Title: Sf3b3 (Splicing factor 3B subunit 3), Drosophila melanogaster [Q9W0M7]

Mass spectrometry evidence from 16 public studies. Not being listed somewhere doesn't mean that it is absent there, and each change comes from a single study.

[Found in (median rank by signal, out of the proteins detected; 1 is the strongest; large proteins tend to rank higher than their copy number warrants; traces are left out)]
- S2R+ cells	#300 of 4200 (1 study)
- preblastoderm embryo extract	#690 of 2500 (1 study)
- prepupa	#1800 of 6900 (1 study)
- midgut	#1000 of 1900 (2 studies, 700 to 1300)
- testis	#1800 of 5700 (1 study)
- head	#1700 of 4600 (4 studies, 420 to 1900)
- whole body	#2200 of 4900 (2 studies, 1500 to 2800)
- larva	#2300 of 5100 (2 studies, 1500 to 3200)

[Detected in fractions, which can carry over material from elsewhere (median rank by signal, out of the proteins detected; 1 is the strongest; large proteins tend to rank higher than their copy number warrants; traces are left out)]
- embryo, nucleus	#300 of 3600 (1 study)
- L2-4 cells, chromatin	#750 of 3400 (1 study)
- S2 cells, lipid droplets	#950 of 4100 (1 study)
- Kc167 cells, nucleus	#970 of 3600 (1 study)